Title: Small molecules identified in sputum from adults with cystic fibrosis

Sputum was self-collected at home, often daily, by adults with cystic fibrosis over many months, covering clinically stable periods, the two weeks before pulmonary exacerbations and courses of antibiotic treatment. Cystic fibrosis sputum is a mix of mucus, DNA, host cells, bacteria such as Pseudomonas aeruginosa and inhaled or systemic medications. Compounds were extracted and named by matching their fragment spectra to reference libraries.

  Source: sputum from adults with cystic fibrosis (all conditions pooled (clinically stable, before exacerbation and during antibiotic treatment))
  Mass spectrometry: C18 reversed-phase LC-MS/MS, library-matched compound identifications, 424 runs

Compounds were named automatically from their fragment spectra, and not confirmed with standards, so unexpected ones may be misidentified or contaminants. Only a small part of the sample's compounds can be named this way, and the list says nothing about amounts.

Tryptophan: identified in 194 of 424 runs; Salbutamol: identified in 93 of 424 runs; Fluticasone propionate: identified in 62 of 424 runs; Phenylalanine: identified in 49 of 424 runs; Acetyl-sulfamethoxazole: identified in 42 of 424 runs; Tyrosine: identified in 37 of 424 runs; Ampicillin: identified in 27 of 424 runs; Threohydrobupropion: identified in 24 of 424 runs.

The aromatic amino acids tryptophan, phenylalanine and tyrosine appear alongside medications. Free amino acids in cystic fibrosis sputum are thought to come partly from breakdown of proteins by neutrophil proteases. Salbutamol and fluticasone propionate are inhaled bronchodilator and corticosteroid therapies, acetyl-sulfamethoxazole is a metabolite of the antibiotic sulfamethoxazole, and threohydrobupropion is a metabolite of the antidepressant bupropion, so these reflect the medications of a small group of patients rather than sputum itself. The 424 samples are repeated collections over time from only six individuals, so they are not independent replicates.